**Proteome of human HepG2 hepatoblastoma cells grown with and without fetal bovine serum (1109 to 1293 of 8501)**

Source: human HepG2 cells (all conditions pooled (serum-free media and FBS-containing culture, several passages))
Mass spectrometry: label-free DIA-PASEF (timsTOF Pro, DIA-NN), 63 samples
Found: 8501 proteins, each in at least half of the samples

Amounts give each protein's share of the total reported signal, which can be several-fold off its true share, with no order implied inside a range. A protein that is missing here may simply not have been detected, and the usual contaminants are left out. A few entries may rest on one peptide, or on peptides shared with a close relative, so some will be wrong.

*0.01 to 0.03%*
{"symbol": "ABCF1", "accession": "Q8NE71", "name": "ATP-binding cassette sub-family F member 1"}
{"symbol": "ACADS", "accession": "P16219", "name": "Short-chain specific acyl-CoA dehydrogenase, mitochondrial"}
{"symbol": "ACADVL", "accession": "P49748", "name": "Very long-chain specific acyl-CoA dehydrogenase, mitochondrial"}
{"symbol": "ACIN1", "accession": "Q9UKV3", "name": "Apoptotic chromatin condensation inducer in the nucleus"}
{"symbol": "ACOT13", "accession": "Q9NPJ3", "name": "Acyl-coenzyme A thioesterase 13"}
{"symbol": "ACOT7", "accession": "O00154", "name": "Cytosolic acyl coenzyme A thioester hydrolase"}
{"symbol": "ACOT9", "accession": "Q9Y305", "name": "Acyl-coenzyme A thioesterase 9, mitochondrial"}
{"symbol": "ACOX1", "accession": "Q15067", "name": "Peroxisomal acyl-coenzyme A oxidase 1"}
{"symbol": "ADSL", "accession": "P30566", "name": "Adenylosuccinate lyase"}
{"symbol": "AGRN", "accession": "O00468", "name": "Agrin"}
{"symbol": "AIP", "accession": "O00170", "name": "AH receptor-interacting protein"}
{"symbol": "AKR1B1", "accession": "P15121", "name": "Aldo-keto reductase family 1 member B1"}
{"symbol": "AKR7A2", "accession": "O43488", "name": "Aflatoxin B1 aldehyde reductase member 2"}
{"symbol": "ALDH6A1", "accession": "Q02252", "name": "Methylmalonate-semialdehyde/malonate-semialdehyde dehydrogenase [acylating], mitochondrial"}
{"symbol": "AP1G1", "accession": "O43747", "name": "AP-1 complex subunit gamma-1"}
{"symbol": "AP1M1", "accession": "Q9BXS5", "name": "AP-1 complex subunit mu-1"}
{"symbol": "APOE", "accession": "P02649", "name": "Apolipoprotein E"}
{"symbol": "ARHGAP18", "accession": "Q8N392", "name": "Rho GTPase-activating protein 18"}
{"symbol": "ARL3", "accession": "P36405", "name": "ADP-ribosylation factor-like protein 3"}
{"symbol": "ARL8B", "accession": "Q9NVJ2", "name": "ADP-ribosylation factor-like protein 8B"}
{"symbol": "ARPC5", "accession": "O15511", "name": "Actin-related protein 2/3 complex subunit 5"}
{"symbol": "ARPC5L", "accession": "Q9BPX5", "name": "Actin-related protein 2/3 complex subunit 5-like protein"}
{"symbol": "ASGR2", "accession": "P07307", "name": "Asialoglycoprotein receptor 2"}
{"symbol": "ATP6V1B2", "accession": "P21281", "name": "V-type proton ATPase subunit B, brain isoform"}
{"symbol": "BOP1", "accession": "Q14137", "name": "Ribosome biogenesis protein BOP1"}
{"symbol": "BRIX1", "accession": "Q8TDN6", "name": "Ribosome biogenesis protein BRX1 homolog"}
{"symbol": "C1QBP", "accession": "Q07021", "name": "Complement component 1 Q subcomponent-binding protein, mitochondrial"}
{"symbol": "CALD1", "accession": "Q05682", "name": "Caldesmon"}
{"symbol": "CASP3", "accession": "P42574", "name": "Caspase-3"}
{"symbol": "CBR1", "accession": "P16152", "name": "Carbonyl reductase [NADPH] 1"}
{"symbol": "CDC5L", "accession": "Q99459", "name": "Cell division cycle 5-like protein"}
{"symbol": "CHCHD3", "accession": "Q9NX63", "name": "MICOS complex subunit MIC19"}
{"symbol": "CLIC4", "accession": "Q9Y696", "name": "Chloride intracellular channel protein 4"}
{"symbol": "CLU", "accession": "P10909", "name": "Clusterin"}
{"symbol": "CPNE3", "accession": "O75131", "name": "Copine-3"}
{"symbol": "CTNND1", "accession": "O60716", "name": "Catenin delta-1"}
{"symbol": "CYCS", "accession": "P99999", "name": "Cytochrome c"}
{"symbol": "DAG1", "accession": "Q14118", "name": "Dystroglycan 1"}
{"symbol": "DDAH1", "accession": "O94760", "name": "N(G),N(G)-dimethylarginine dimethylaminohydrolase 1"}
{"symbol": "DDX23", "accession": "Q9BUQ8", "name": "Probable ATP-dependent RNA helicase DDX23"}
{"symbol": "DERL1", "accession": "Q9BUN8", "name": "Derlin-1"}
{"symbol": "DNAJA1", "accession": "P31689", "name": "DnaJ homolog subfamily A member 1"}
{"symbol": "DNAJA3", "accession": "Q96EY1", "name": "DnaJ homolog subfamily A member 3, mitochondrial"}
{"symbol": "DNAJC3", "accession": "Q13217", "name": "DnaJ homolog subfamily C member 3"}
{"symbol": "DPP3", "accession": "Q9NY33", "name": "Dipeptidyl peptidase 3"}
{"symbol": "EBP", "accession": "Q15125", "name": "3-beta-hydroxysteroid-Delta(8),Delta(7)-isomerase"}
{"symbol": "ECI2", "accession": "O75521", "name": "Enoyl-CoA delta isomerase 2"}
{"symbol": "EEF1E1", "accession": "O43324", "name": "Eukaryotic translation elongation factor 1 epsilon-1"}
{"symbol": "EIF1AX", "accession": "P47813", "name": "Eukaryotic translation initiation factor 1A, X-chromosomal"}
{"symbol": "EIF3F", "accession": "O00303", "name": "Eukaryotic translation initiation factor 3 subunit F"}
{"symbol": "EIF3G", "accession": "O75821", "name": "Eukaryotic translation initiation factor 3 subunit G"}
{"symbol": "ELP1", "accession": "O95163", "name": "Elongator complex protein 1"}
{"symbol": "EMG1", "accession": "Q92979", "name": "Ribosomal RNA small subunit methyltransferase NEP1"}
{"symbol": "ENOPH1", "accession": "Q9UHY7", "name": "Enolase-phosphatase E1"}
{"symbol": "EPS8L2", "accession": "Q9H6S3", "name": "Epidermal growth factor receptor kinase substrate 8-like protein 2"}
{"symbol": "ERG28", "accession": "Q9UKR5", "name": "Ergosterol biosynthetic protein 28 homolog"}
{"symbol": "ERGIC1", "accession": "Q969X5", "name": "Endoplasmic reticulum-Golgi intermediate compartment protein 1"}
{"symbol": "ERLIN2", "accession": "O94905", "name": "Erlin-2"}
{"symbol": "FARP1", "accession": "Q9Y4F1", "name": "FERM, ARHGEF and pleckstrin domain-containing protein 1"}
{"symbol": "FEN1", "accession": "P39748", "name": "Flap endonuclease 1"}
{"symbol": "FITM2", "accession": "Q8N6M3", "name": "Acyl-coenzyme A diphosphatase FITM2"}
{"symbol": "FKBP2", "accession": "P26885", "name": "Peptidyl-prolyl cis-trans isomerase FKBP2"}
{"symbol": "FKBP4", "accession": "Q02790", "name": "Peptidyl-prolyl cis-trans isomerase FKBP4"}
{"symbol": "FN3K", "accession": "Q9H479", "name": "Fructosamine-3-kinase"}
{"symbol": "FTSJ3", "accession": "Q8IY81", "name": "pre-rRNA 2'-O-ribose RNA methyltransferase FTSJ3"}
{"symbol": "FXN", "accession": "Q16595", "name": "Frataxin, mitochondrial"}
{"symbol": "GALNT2", "accession": "Q10471", "name": "Polypeptide N-acetylgalactosaminyltransferase 2"}
{"symbol": "GCLC", "accession": "P48506", "name": "Glutamate--cysteine ligase catalytic subunit"}
{"symbol": "GLDC", "accession": "P23378", "name": "Glycine dehydrogenase (decarboxylating), mitochondrial"}
{"symbol": "GLG1", "accession": "Q92896", "name": "Golgi apparatus protein 1"}
{"symbol": "GMPS", "accession": "P49915", "name": "GMP synthase [glutamine-hydrolyzing]"}
{"symbol": "GNA11", "accession": "P29992", "name": "Guanine nucleotide-binding protein subunit alpha-11"}
{"symbol": "GNPDA1", "accession": "P46926", "name": "Glucosamine-6-phosphate deaminase 1"}
{"symbol": "GSTM3", "accession": "P21266", "name": "Glutathione S-transferase Mu 3"}
{"symbol": "GTF2I", "accession": "P78347", "name": "General transcription factor II-I"}
{"symbol": "HDGF", "accession": "P51858", "name": "Hepatoma-derived growth factor"}
{"symbol": "HEATR1", "accession": "Q9H583", "name": "HEAT repeat-containing protein 1"}
{"symbol": "HPD", "accession": "P32754", "name": "4-hydroxyphenylpyruvate dioxygenase"}
{"symbol": "HSPB1", "accession": "P04792", "name": "Heat shock protein beta-1"}
{"symbol": "IMP3", "accession": "Q9NV31", "name": "U3 small nucleolar ribonucleoprotein protein IMP3"}
{"symbol": "IPO7", "accession": "O95373", "name": "Importin-7"}
{"symbol": "IWS1", "accession": "Q96ST2", "name": "Protein IWS1 homolog"}
{"symbol": "JPT2", "accession": "Q9H910", "name": "Jupiter microtubule associated homolog 2"}
{"symbol": "KPNA2", "accession": "P52292", "name": "Importin subunit alpha-1"}
{"symbol": "KTN1", "accession": "Q86UP2", "name": "Kinectin"}
{"symbol": "LAMC1", "accession": "P11047", "name": "Laminin subunit gamma-1"}
{"symbol": "LANCL1", "accession": "O43813", "name": "Glutathione S-transferase LANCL1"}
{"symbol": "LBR", "accession": "Q14739", "name": "Delta(14)-sterol reductase LBR"}
{"symbol": "LMAN2", "accession": "Q12907", "name": "Vesicular integral-membrane protein VIP36"}
{"symbol": "LPCAT3", "accession": "Q6P1A2", "name": "Lysophospholipid acyltransferase 5"}
{"symbol": "LRPAP1", "accession": "P30533", "name": "Alpha-2-macroglobulin receptor-associated protein"}
{"symbol": "LRRC8D", "accession": "Q7L1W4", "name": "Volume-regulated anion channel subunit LRRC8D"}
{"symbol": "LYPLA1", "accession": "O75608", "name": "Acyl-protein thioesterase 1"}
{"symbol": "MAOB", "accession": "P27338", "name": "Amine oxidase [flavin-containing] B"}
{"symbol": "MAT2B", "accession": "Q9NZL9", "name": "Methionine adenosyltransferase 2 subunit beta"}
{"symbol": "MAVS", "accession": "Q7Z434", "name": "Mitochondrial antiviral-signaling protein"}
{"symbol": "MGME1", "accession": "Q9BQP7", "name": "Mitochondrial genome maintenance exonuclease 1"}
{"symbol": "MLEC", "accession": "Q14165", "name": "Malectin"}
{"symbol": "MLLT1", "accession": "Q03111", "name": "Protein ENL"}
{"symbol": "MRPL1", "accession": "Q9BYD6", "name": "Large ribosomal subunit protein uL1m"}
{"symbol": "MRPL22", "accession": "Q9NWU5", "name": "Large ribosomal subunit protein uL22m"}
{"symbol": "MRPL45", "accession": "Q9BRJ2", "name": "Large ribosomal subunit protein mL45"}
{"symbol": "MRPL46", "accession": "Q9H2W6", "name": "Large ribosomal subunit protein mL46"}
{"symbol": "MRPL50", "accession": "Q8N5N7", "name": "Large ribosomal subunit protein mL50"}
{"symbol": "MRPL58", "accession": "Q14197", "name": "Large ribosomal subunit protein mL62"}
{"symbol": "MRPL9", "accession": "Q9BYD2", "name": "Large ribosomal subunit protein bL9m"}
{"symbol": "MRPS17", "accession": "Q9Y2R5", "name": "Small ribosomal subunit protein uS17m"}
{"symbol": "MRPS7", "accession": "Q9Y2R9", "name": "Small ribosomal subunit protein uS7m"}
{"symbol": "MTHFD2", "accession": "P13995", "name": "Bifunctional methylenetetrahydrofolate dehydrogenase/cyclohydrolase, mitochondrial"}
{"symbol": "MTPN", "accession": "P58546", "name": "Myotrophin"}
{"symbol": "MYLK", "accession": "Q15746", "name": "Myosin light chain kinase, smooth muscle"}
{"symbol": "NAMPT", "accession": "P43490", "name": "Nicotinamide phosphoribosyltransferase"}
{"symbol": "NAP1L1", "accession": "P55209", "name": "Nucleosome assembly protein 1-like 1"}
{"symbol": "NCSTN", "accession": "Q92542", "name": "Nicastrin"}
{"symbol": "NDUFA11", "accession": "Q86Y39", "name": "NADH dehydrogenase [ubiquinone] 1 alpha subcomplex subunit 11"}
{"symbol": "NDUFAB1", "accession": "O14561", "name": "Acyl carrier protein, mitochondrial"}
{"symbol": "NDUFB8", "accession": "O95169", "name": "NADH dehydrogenase [ubiquinone] 1 beta subcomplex subunit 8, mitochondrial"}
{"symbol": "NFU1", "accession": "Q9UMS0", "name": "NFU1 iron-sulfur cluster scaffold homolog, mitochondrial"}
{"symbol": "NIFK", "accession": "Q9BYG3", "name": "MKI67 FHA domain-interacting nucleolar phosphoprotein"}
{"symbol": "NMT1", "accession": "P30419", "name": "Glycylpeptide N-tetradecanoyltransferase 1"}
{"symbol": "NNT", "accession": "Q13423", "name": "NAD(P) transhydrogenase, mitochondrial"}
{"symbol": "NUP214", "accession": "P35658", "name": "Nuclear pore complex protein Nup214"}
{"symbol": "OXA1L", "accession": "Q15070", "name": "Mitochondrial inner membrane protein OXA1L"}
{"symbol": "PAFAH1B1", "accession": "P43034", "name": "Platelet-activating factor acetylhydrolase IB subunit beta"}
{"symbol": "PAPSS1", "accession": "O43252", "name": "Bifunctional 3'-phosphoadenosine 5'-phosphosulfate synthase 1"}
{"symbol": "PCBD1", "accession": "P61457", "name": "Pterin-4-alpha-carbinolamine dehydratase"}
{"symbol": "PCCA", "accession": "P05165", "name": "Propionyl-CoA carboxylase alpha chain, mitochondrial"}
{"symbol": "PCNP", "accession": "Q8WW12", "name": "PEST proteolytic signal-containing nuclear protein"}
{"symbol": "PDCD5", "accession": "O14737", "name": "Programmed cell death protein 5"}
{"symbol": "PDF", "accession": "Q9HBH1", "name": "Peptide deformylase, mitochondrial"}
{"symbol": "PDHX", "accession": "O00330", "name": "Pyruvate dehydrogenase protein X component, mitochondrial"}
{"symbol": "PDPR", "accession": "Q8NCN5", "name": "Pyruvate dehydrogenase phosphatase regulatory subunit, mitochondrial"}
{"symbol": "PECR", "accession": "Q9BY49", "name": "Peroxisomal trans-2-enoyl-CoA reductase"}
{"symbol": "PFAS", "accession": "O15067", "name": "Phosphoribosylformylglycinamidine synthase"}
{"symbol": "PFDN6", "accession": "O15212", "name": "Prefoldin subunit 6"}
{"symbol": "PNPO", "accession": "Q9NVS9", "name": "Pyridoxine-5'-phosphate oxidase"}
{"symbol": "POLR3E", "accession": "Q9NVU0", "name": "DNA-directed RNA polymerase III subunit RPC5"}
{"symbol": "PPM1G", "accession": "O15355", "name": "Protein phosphatase 1G"}
{"symbol": "PSMB3", "accession": "P49720", "name": "Proteasome subunit beta type-3"}
{"symbol": "PTK7", "accession": "Q13308", "name": "Inactive tyrosine-protein kinase 7"}
{"symbol": "PTRH2", "accession": "Q9Y3E5", "name": "Peptidyl-tRNA hydrolase 2, mitochondrial"}
{"symbol": "RAB21", "accession": "Q9UL25", "name": "Ras-related protein Rab-21"}
{"symbol": "RAB35", "accession": "Q15286", "name": "Ras-related protein Rab-35"}
{"symbol": "RBM17", "accession": "Q96I25", "name": "Splicing factor 45"}
{"symbol": "RBX1", "accession": "P62877", "name": "E3 ubiquitin-protein ligase RBX1"}
{"symbol": "REEP5", "accession": "Q00765", "name": "Receptor expression-enhancing protein 5"}
{"symbol": "RO60", "accession": "P10155", "name": "RNA-binding protein RO60"}
{"symbol": "RPF2", "accession": "Q9H7B2", "name": "Ribosome production factor 2 homolog"}
{"symbol": "RPL37A", "accession": "P61513", "name": "Large ribosomal subunit protein eL43"}
{"symbol": "RTRAF", "accession": "Q9Y224", "name": "RNA transcription, translation and transport factor protein"}
{"symbol": "S100A6", "accession": "P06703", "name": "Protein S100-A6"}
{"symbol": "SAE1", "accession": "Q9UBE0", "name": "SUMO-activating enzyme subunit 1"}
{"symbol": "SEC61B", "accession": "P60468", "name": "Protein transport protein Sec61 subunit beta"}
{"symbol": "SLC1A4", "accession": "P43007", "name": "Neutral amino acid transporter A"}
{"symbol": "SNX5", "accession": "Q9Y5X3", "name": "Sorting nexin-5"}
{"symbol": "SPCS2", "accession": "Q15005", "name": "Signal peptidase complex subunit 2"}
{"symbol": "SPR", "accession": "P35270", "name": "Sepiapterin reductase"}
{"symbol": "SRC", "accession": "P12931", "name": "Proto-oncogene tyrosine-protein kinase Src"}
{"symbol": "SRP54", "accession": "P61011", "name": "Signal recognition particle subunit SRP54"}
{"symbol": "SSBP1", "accession": "Q04837", "name": "Single-stranded DNA-binding protein, mitochondrial"}
{"symbol": "STAG2", "accession": "Q8N3U4", "name": "Cohesin subunit SA-2"}
{"symbol": "STAT1", "accession": "P42224", "name": "Signal transducer and activator of transcription 1-alpha/beta"}
{"symbol": "SYMPK", "accession": "Q92797", "name": "Symplekin"}
{"symbol": "SYNGR2", "accession": "O43760", "name": "Synaptogyrin-2"}
{"symbol": "SYPL1", "accession": "Q16563", "name": "Synaptophysin-like protein 1"}
{"symbol": "TBL3", "accession": "Q12788", "name": "Transducin beta-like protein 3"}
{"symbol": "TCERG1", "accession": "O14776", "name": "Transcription elongation regulator 1"}
{"symbol": "TFB1M", "accession": "Q8WVM0", "name": "Dimethyladenosine transferase 1, mitochondrial"}
{"symbol": "TFRC", "accession": "P02786", "name": "Transferrin receptor protein 1"}
{"symbol": "THYN1", "accession": "Q9P016", "name": "Thymocyte nuclear protein 1"}
{"symbol": "TIA1", "accession": "P31483", "name": "Cytotoxic granule associated RNA binding protein TIA1"}
{"symbol": "TIAL1", "accession": "Q01085", "name": "Nucleolysin TIAR"}
{"symbol": "TMCO1", "accession": "Q9UM00", "name": "Calcium load-activated calcium channel"}
{"symbol": "TMEM167A", "accession": "Q8TBQ9", "name": "Protein kish-A"}
{"symbol": "TOMM22", "accession": "Q9NS69", "name": "Mitochondrial import receptor subunit TOM22 homolog"}
{"symbol": "TRA2A", "accession": "Q13595", "name": "Transformer-2 protein homolog alpha"}
{"symbol": "TRIM25", "accession": "Q14258", "name": "E3 ubiquitin/ISG15 ligase TRIM25"}
{"symbol": "TRMT10C", "accession": "Q7L0Y3", "name": "tRNA methyltransferase 10 homolog C"}
{"symbol": "TSFM", "accession": "P43897", "name": "Elongation factor Ts, mitochondrial"}
{"symbol": "UBA2", "accession": "Q9UBT2", "name": "SUMO-activating enzyme subunit 2"}
{"symbol": "UBE2F", "accession": "Q969M7", "name": "NEDD8-conjugating enzyme UBE2F"}
{"symbol": "UQCRQ", "accession": "O14949", "name": "Cytochrome b-c1 complex subunit 8"}
{"symbol": "VKORC1L1", "accession": "Q8N0U8", "name": "Vitamin K epoxide reductase complex subunit 1-like protein 1"}
{"symbol": "YARS1", "accession": "P54577", "name": "Tyrosine--tRNA ligase, cytoplasmic"}
{"symbol": "ZMPSTE24", "accession": "O75844", "name": "CAAX prenyl protease 1 homolog"}